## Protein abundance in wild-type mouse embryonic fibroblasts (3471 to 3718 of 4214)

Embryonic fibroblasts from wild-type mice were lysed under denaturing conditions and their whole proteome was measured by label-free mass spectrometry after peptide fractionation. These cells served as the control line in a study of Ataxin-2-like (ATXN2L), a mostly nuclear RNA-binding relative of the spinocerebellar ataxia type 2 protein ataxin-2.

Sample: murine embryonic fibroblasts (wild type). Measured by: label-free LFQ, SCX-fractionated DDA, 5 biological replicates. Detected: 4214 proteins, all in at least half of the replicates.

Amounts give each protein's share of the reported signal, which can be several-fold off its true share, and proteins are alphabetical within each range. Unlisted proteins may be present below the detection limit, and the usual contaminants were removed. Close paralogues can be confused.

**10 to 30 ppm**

- Aaas
- Aar2
- Aatf
- Abat
- Acox1
- Acsl1
- Adgrl2
- Agpat1
- Aldh16a1
- Ankhd1
- Ankrd44
- Antxr2
- Apobr
- Aqr
- Arhgef40
- Arid1a
- Armc6
- Armc8
- Armcx3
- Arrb1
- Arrb2
- Asdurf
- Ash2l
- Atg4b
- Atg5
- Atl1
- AW551984
- B4galt1
- Bcl2l13
- Becn1
- Bin2
- Bnip1
- Brap
- Brd2
- C1qc
- Ca13
- Cap2
- Casp7
- Ccdc12
- Ccdc50
- Ccdc86
- Ccn3
- Cdc42ep4
- Cdc73
- Cdk6
- Chd3
- Chmp7
- Clptm1l
- Cnot10
- Cnp
- Ctcf
- Ctdp1
- Ctla2a
- Ctr9
- Cyp1b1
- Daam1
- Dab2ip
- Ddx20
- Dennd2b
- Dnajc11
- Dnajc24
- Dtx3l
- Dus3l
- Echdc1
- Ecsit
- Eef1akmt2
- Eif1ad
- Emb
- Eogt
- Exosc2
- Exosc8
- F11r
- Farp2
- Fbln5
- Fbxl20
- Fdxr
- Fhod1
- Fto
- Fyb1
- Gcat
- Gfpt2
- Ggcx
- Glmn
- Glrx2
- Gmpr
- Gna12
- Golm1
- Gpat4
- Gphn
- Gripap1
- Gys1
- Hexim1
- Icam1
- Ifi47
- Igf1r
- Igtp
- IntS13
- Ints3
- Ints4
- Itgam
- Itprip
- Iws1
- Kcnab2
- Kif3a
- Kif3b
- Kirrel1
- Lancl2
- Lars2
- Lig3
- Lpcat3
- Lpxn
- Lrch2
- Lrrc25
- Mad1l1
- Marchf5
- Marf1
- Mast4
- Mgp
- Micall2
- Mmab
- Mocs3
- Mre11
- Mrpl10
- Mrpl13
- Mrpl14
- Mrpl32
- Mrpl41
- Mtmr2
- Mtmr9
- Mycbp2
- Ncapg
- Ncf1
- Nck2
- Ncoa5
- Nelfa
- Nelfb
- Nelfe
- Nf1
- Nfkb2
- Nle1
- Nop14
- Nosip
- Npr2
- Nrp1
- Numb
- Obsl1
- Os9
- Otud4
- Oxa1l
- P2rx4
- Pacs2
- Pak1ip1
- Pdlim4
- Pggt1b
- Pi4kb
- Pigk
- Pih1d1
- Pip4p1
- Pip5k1a
- Pip5k1c
- Plaat3
- Pom121
- Ppp4c
- Ppwd1
- Prpf38a
- Ptar1
- Ptpra
- Ptprc
- Ptprz1
- Pus1
- Q9D7E4 UPF0449 protein C19orf25 homolog
- Qrich1
- Rab22a
- Rabepk
- Ranbp10
- Rbm15
- Reep4
- Rexo4
- Rfc4
- Rfk
- Rin1
- Rnf11
- Rnf20
- Rngtt
- Sash1
- Scaf11
- Scrib
- Sh3pxd2a
- Sin3a
- Sirt5
- Slain2
- Slc1a5
- Snrnp27
- Snx33
- Srpk2
- Stab1
- Stx17
- Supt6h
- Supv3l1
- Synj2bp
- Szrd1
- Taco1
- Tanc1
- Tatdn1
- Tax1bp1
- Tbc1d10a
- Tbc1d22a
- Tbc1d5
- Tcf25
- Tgfb3
- Thoc6
- Thumpd3
- Tjp2
- Tle3
- Top2a
- Trex1
- Trmt1
- Trmt61a
- Ube2c
- Ubxn7
- Unc5b
- Usp16
- Usp34
- Utp6
- Vkorc1l1
- Vmp1
- Vps13c
- Vps18
- Vps33b
- Vps41
- Vps8
- Vrk1
- Wdr3
- Wdr7
- Wfs1
- Wipi1
- Xrcc1
- Yars2
- Yif1b
- Ylpm1
- Ypel5
- Zc3h11a
- Zdhhc5
- Zfpl1
- Zfyve1
- Zfyve16
- Znf346
- Znf512